Title: PKN2 (protein kinase C), Sus scrofa

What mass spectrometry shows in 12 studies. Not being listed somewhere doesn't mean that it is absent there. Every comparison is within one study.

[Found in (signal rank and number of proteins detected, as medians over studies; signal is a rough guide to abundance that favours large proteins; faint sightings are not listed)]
granulosa cells | no. 910 of 4300 (1 study)
pituitary gland | no. 1700 of 6400 (1 study)
pancreatic ductal organoids | no. 3000 of 8300 (1 study)
liver | no. 2400 of 5600 (1 study)
left atrium | no. 2500 of 5200 (1 study)
lung | no. 2800 of 6100 (1 study)
left ventricle | no. 2500 of 5000 (1 study)
right ventricle | no. 2700 of 5000 (1 study)
right atrium | no. 2800 of 5200 (1 study)
pancreas | no. 3300 of 6500 (2 studies, 2400 to 4100)
longissimus dorsi muscle | no. 3100 of 5100 (1 study)
anterior pituitary cells | no. 3500 of 6400 (1 study)
lung | no. 3000 of 4600 (1 study)
endometrium | no. 3400 of 5100 (1 study)